**Mus musculus Eif3m, Eukaryotic translation initiation factor 3 subunit M (entries 1 to 202 of 404)**

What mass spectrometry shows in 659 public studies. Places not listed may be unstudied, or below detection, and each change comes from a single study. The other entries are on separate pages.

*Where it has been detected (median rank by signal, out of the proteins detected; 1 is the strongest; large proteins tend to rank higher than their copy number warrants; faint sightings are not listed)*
- Hoxb8 progenitor cells	#320 of 4800 (1 study)
- blood progenitor cells	#520 of 8300 (1 study)
- head	#490 of 5800 (1 study)
- muscle satellite cells	#330 of 2700 (1 study)
- pericytes	#470 of 5000 (1 study)
- Pfa1 embryonic fibroblasts	#290 of 1900 (1 study)
- small cell lung cancer cells	#550 of 5700 (1 study)
- activated splenocytes	#530 of 5000 (1 study)
- lacrimal gland	#290 of 1500 (1 study)
- Ba/F3 cells	#540 of 4900 (3 studies, 380 to 910)
- activated T cells	#380 of 2300 (1 study)
- CT26 cells	#370 of 2100 (1 study)
- activated B cells	#710 of 7800 (2 studies, 640 to 780)
- AML cells	#610 of 5600 (1 study)
- gastruloids	#600 of 5000 (1 study)
- preCFU-E bone marrow progenitors	#570 of 4400 (1 study)
- subcutaneous adipose tissue	#800 of 8700 (1 study)
- MH22a cells	#680 of 6300 (1 study)
- anterior presomitic mesoderm	#740 of 7500 (1 study)
- somites	#760 of 7500 (1 study)
- immortalized macrophages	#630 of 4900 (1 study)
- Pfa1 cells	#570 of 4100 (1 study)
- embryonic stem cells	#630 of 4900 (26 studies, middle half 410 to 1200)
- T-cell blasts	#580 of 4100 (1 study)
- visceral adipose tissue	#850 of 8700 (1 study)
- Hoxb8-derived neutrophils	#580 of 3900 (1 study)
- MutuDC cells	#750 of 6400 (1 study)
- cytotoxic T cells	#760 of 6600 (5 studies, 630 to 880)
- KPK cells	#600 of 3700 (1 study)
- primary myoblasts	#720 of 5000 (2 studies, 560 to 870)
- B16-F10 cells	#870 of 7400 (1 study)
- spleen T cells	#580 of 3300 (1 study)
- pancreas	#850 of 7000 (3 studies, 690 to 900)
- calvarial osteoblasts	#710 of 4800 (1 study)
- LM3 cells	#780 of 5800 (1 study)
- embryo head	#890 of 7400 (1 study)
- thymus	#910 of 7800 (3 studies, 600 to 1800)
- neocortex	#740 of 5100 (1 study)
- hematopoietic progenitor cells	#850 of 6600 (1 study)
- CGR8 cells	#830 of 6000 (1 study)
- C2C12 cells	#850 of 6100 (2 studies, 540 to 1200)
- posterior presomitic mesoderm	#950 of 7400 (1 study)
- NIH-3T3 cells	#710 of 4100 (8 studies, middle half 520 to 1200)
- cancer-associated fibroblasts	#830 of 5500 (1 study)
- retinal progenitor cells	#770 of 4700 (1 study)
- lens fiber cells	#540 of 2300 (1 study)
- iKras PDAC cells	#810 of 5100 (1 study)
- preMegE bone marrow progenitors	#740 of 4200 (1 study)
- fetal liver HSPCs	#700 of 3800 (1 study)
- blastocyst	#650 of 3100 (4 studies, 570 to 2100)
- neural progenitor cells	#560 of 2400 (3 studies, 560 to 810)
- CD4+ T cells	#950 of 6600 (8 studies, middle half 840 to 2000)
- CD8+ T cells	#950 of 6500 (14 studies, middle half 590 to 1600)
- lens	#650 of 3100 (2 studies, 580 to 730)
- Hepa 1-6 cells	#930 of 6100 (2 studies, 760 to 1100)
- CLU177 cells	#770 of 4100 (1 study)
- Paneth cells	#820 of 4600 (1 study)
- granulosa cells	#680 of 3200 (1 study)
- embryonic fibroblasts	#860 of 5000 (25 studies, middle half 690 to 1200)
- cortical cultures	#790 of 4200 (1 study)
- ileum	#960 of 6100 (1 study)
- immortalized bone marrow-derived macrophages	#880 of 5100 (3 studies, 400 to 2300)
- T cells	#880 of 5100 (4 studies, 540 to 1100)
- kidney medullary cells	#800 of 4200 (1 study)
- BV-2 cells	#960 of 6000 (5 studies, 640 to 1300)
- KP-1 cells	#750 of 3600 (1 study)
- lung fibroblasts	#1100 of 7100 (1 study)
- pluripotent stem cells	#1100 of 7000 (1 study)
- embryonic cerebral cortex	#1000 of 6200 (2 studies, 950 to 1000)
- bEnd.3 cells	#940 of 5300 (2 studies, 700 to 1200)
- reticulocytes	#580 of 2000 (1 study)
- primary neurons	#1200 of 9200 (1 study)
- lung adenocarcinoma cells	#960 of 5500 (1 study)
- morula	#740 of 3300 (3 studies, 730 to 2400)
- B cells	#1100 of 6800 (2 studies, 880 to 1300)
- Paneth cells (Mus musculus with Salmonella enterica)	#890 of 4600 (1 study)
- cultured microglia	#1100 of 7000 (1 study)
- bone marrow pro/pre-B cells	#860 of 4200 (1 study)
- cortical cultures (Mus musculus with Human alphaherpesvirus 1)	#860 of 4100 (1 study)
- fibroblasts	#1100 of 6400 (2 studies, 370 to 1800)
- lymph node T cells	#1100 of 7000 (1 study)
- neuroblastoma tumor	#1300 of 8200 (2 studies, 1200 to 1300)
- pre-B cells	#760 of 3000 (2 studies, 660 to 860)
- preosteoclasts	#1100 of 5600 (1 study)
- hippocampal neurons	#1200 of 7300 (2 studies, 730 to 1700)
- intestinal organoids	#960 of 4600 (3 studies, 870 to 1600)
- spinal cord macrophages	#1300 of 8400 (1 study)
- skin fibroblasts	#1000 of 5400 (1 study)
- NCU10K cells	#850 of 3600 (1 study)
- glomeruli	#1400 of 9700 (1 study)
- dentate gyrus	#990 of 4700 (1 study)
- tail tendon	#700 of 2300 (1 study)
- AML12 cells	#930 of 4100 (3 studies, 850 to 940)
- spinal cord neural stem cells	#1100 of 5400 (1 study)
- MIN6 cells	#1100 of 5600 (2 studies)
- bone marrow	#980 of 4400 (4 studies, 800 to 1400)
- natural killer cells	#1000 of 4600 (2 studies, 680 to 1300)
- reprogrammed hepatocytes	#920 of 3800 (1 study)
- oocytes and preimplantation embryos	#760 of 2600 (1 study)
- cerebral microvessels	#720 of 2300 (1 study)
- neural stem cells	#900 of 3600 (4 studies, 360 to 1300)
- distal colon	#1200 of 6000 (1 study)
- spermatocytes	#1300 of 7000 (1 study)
- B16 cells	#1100 of 5600 (1 study)
- round spermatids	#1200 of 6100 (2 studies, 910 to 1500)
- RAW264.7 cells	#1100 of 5100 (4 studies, 920 to 2700)
- spleen B cells	#1200 of 5900 (2 studies, 890 to 1500)
- bone marrow inflammatory monocytes	#1300 of 6700 (1 study)
- blood myeloid cells	#1200 of 6000 (1 study)
- alveolar macrophages	#1000 of 4000 (1 study)
- dorsal root ganglion	#1400 of 7900 (3 studies, 860 to 2300)
- pancreatic islets	#1200 of 5900 (5 studies, 990 to 1400)
- peritoneal macrophages	#1300 of 6800 (1 study)
- proximal colon	#1300 of 5900 (1 study)
- E0771 cells	#1300 of 6000 (1 study)
- pancreatic cancer cells	#1400 of 7100 (1 study)
- activated CD4+ T cells	#1100 of 4600 (2 studies, 880 to 1400)
- TtT/GF cells	#730 of 2000 (1 study)
- stomach	#1400 of 7700 (3 studies, 1400 to 2200)
- sciatic nerve	#1300 of 6400 (5 studies, 690 to 2400)
- spinal cord stem cell cultures	#1200 of 4900 (1 study)
- spermatogonia	#1300 of 5900 (2 studies, 1200 to 1400)
- small intestine	#1300 of 6000 (2 studies, 820 to 1800)
- Th2 cells	#1400 of 7200 (2 studies, 370 to 2500)
- naive CD8+ T cells	#1200 of 4700 (2 studies, 1100 to 1200)
- NSC-34 cells	#1400 of 6300 (1 study)
- mixed forebrain culture	#990 of 3300 (1 study)
- hepatocytes	#1400 of 6600 (3 studies, 560 to 3100)
- gastric epithelial cells	#1200 of 4400 (1 study)
- spleen	#1400 of 6300 (12 studies, middle half 810 to 1700)
- peritoneal mast cells	#1200 of 4700 (1 study)
- large intestine	#1500 of 7300 (1 study)
- hepatocellular carcinoma tumor	#590 of 1100 (1 study)
- germinal vesicle oocytes	#1100 of 3800 (2 studies, 910 to 1300)
- forepaw	#1100 of 3500 (1 study)
- Hoxb8-derived macrophages	#1300 of 5100 (2 studies, 1200 to 1400)
- lymph node fibroblastic reticular cells	#960 of 2800 (1 study)
- mIMCD-3 cells	#1300 of 5100 (2 studies)
- submandibular gland	#1100 of 3900 (1 study)
- skin	#1400 of 5500 (2 studies, 940 to 1800)
- liver-recruited macrophages	#1200 of 4600 (1 study)
- cortical neurons (Mus musculus with West Nile virus)	#1300 of 4800 (1 study)
- lung tumor	#1300 of 5000 (2 studies, 1100 to 1500)
- gonadal white adipocytes	#1600 of 7600 (1 study)
- intestinal epithelial cells	#1600 of 7300 (1 study)
- forebrain	#1600 of 7600 (1 study)
- gastrocnemius muscle	#1200 of 4100 (3 studies, 1200 to 2300)
- cardiac outflow tract	#1500 of 6200 (1 study)
- oocytes	#1100 of 3600 (4 studies, 650 to 2100)
- IMG microglial cells	#1700 of 7700 (2 studies, 810 to 2600)
- podocytes	#1400 of 5500 (2 studies, 1400 to 1500)
- bone marrow-derived macrophages	#1400 of 5600 (10 studies, middle half 1100 to 1600)
- leukemia stem cells	#1500 of 6100 (2 studies, 1200 to 1800)
- kidney glomerulus	#1800 of 8800 (1 study)
- cortico-hippocampal neurons	#1200 of 3800 (1 study)
- peripheral nerve	#1100 of 2900 (1 study)
- testis	#1400 of 5500 (8 studies, middle half 1200 to 1600)
- γδT17 cells	#1500 of 6100 (1 study)
- lung neutrophils	#1200 of 4000 (2 studies, 940 to 1600)
- embryo	#1500 of 5400 (2 studies, 600 to 2300)
- cardiomyocytes	#1200 of 3900 (2 studies, 1200 to 1300)
- N9 microglia	#1600 of 6300 (1 study)
- intestine	#1700 of 7600 (3 studies, 1700 to 2200)
- LSK hematopoietic stem and progenitor cells	#780 of 1500 (1 study)
- paw skin	#1700 of 6900 (2 studies, 1200 to 2100)
- peritoneal exudate cells	#1400 of 4700 (1 study)
- osteoclasts	#1200 of 3400 (1 study)
- 8-cell embryo	#980 of 2400 (3 studies, 960 to 2700)
- hepatoma cells	#1900 of 8600 (1 study)
- 3T3-L1 adipocytes	#1100 of 3000 (1 study)
- jejunum	#1500 of 5400 (3 studies, 1400 to 2600)
- brown adipose tissue	#1400 of 4600 (9 studies, middle half 1300 to 1800)
- RAW264.7 cells (Mus musculus with Streptococcus suis)	#1100 of 2800 (1 study)
- right atrium	#1500 of 5500 (2 studies, 1400 to 1600)
- left atrium	#1500 of 5300 (2 studies, 1400 to 1500)
- bone marrow-derived macrophages (Mus musculus with Mycobacterium avium)	#950 of 2100 (1 study)
- LLC cells	#1500 of 5500 (1 study)
- 2-cell embryo	#980 of 2200 (1 study)
- bone marrow neutrophils	#1300 of 4000 (3 studies, 1100 to 2100)
- epididymal white adipose tissue	#1600 of 5500 (4 studies, 1300 to 2000)
- 1-cell embryo	#940 of 2000 (2 studies, 900 to 990)
- ovary	#1700 of 6900 (2 studies, 1700 to 1800)
- marginal zone B cells	#1500 of 4900 (1 study)
- splenic marginal zone B cells	#1500 of 4900 (1 study)
- colon	#1200 of 3400 (9 studies, middle half 1000 to 1500)
- brain endothelial cells	#1500 of 4900 (4 studies, 1000 to 2500)
- bone marrow monocytes	#1400 of 4100 (1 study)
- rectus femoris muscle	#1100 of 2700 (1 study)
- BMA3.1A7 cells	#1600 of 5500 (1 study)
- quadriceps muscle	#1400 of 4200 (2 studies, 1300 to 1600)
- diaphragm	#1700 of 6100 (1 study)
- back skin	#1300 of 3600 (1 study)
- MPC3 cells	#1100 of 2500 (1 study)
- Th17 cells	#1500 of 4600 (2 studies, 600 to 2500)
- spinal cord	#1600 of 5300 (2 studies, 1100 to 2200)
- mammary tumor cells	#1200 of 2800 (2 studies, 470 to 1900)
- Neuro-2a cells	#1700 of 5200 (4 studies, 770 to 5100)
- ML-1 cells	#1900 of 7000 (1 study)
- pancreatic epithelial cells	#1700 of 5400 (1 study)
- microglia	#1800 of 6000 (9 studies, middle half 1700 to 2400)
- right ventricle	#1600 of 4900 (3 studies, 1600 to 2400)
- splenic red pulp macrophages	#1900 of 6400 (1 study)